## LOC732806 (Restorer of fertility2), Zea mays

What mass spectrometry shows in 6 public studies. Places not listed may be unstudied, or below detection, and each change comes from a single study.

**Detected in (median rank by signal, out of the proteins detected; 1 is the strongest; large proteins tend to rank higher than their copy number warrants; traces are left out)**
- root — rank 110 of 1000 (3 studies, 84 to 550)
- leaf — rank 180 of 1500 (3 studies, 160 to 220)
- root (Zea mays with Herbaspirillum seropedicae) — rank 180 of 1000 (1 study)
- callus — rank 650 of 1400 (1 study)

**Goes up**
- callus induced in culture from immature zygotic embryos of maize Tuxpeño VS-535 vs immature zygotic embryos of maize Tuxpeño VS-535; callus induced from immature embryo (one month) vs immature embryo: quantified only in Callus from immature (n=3)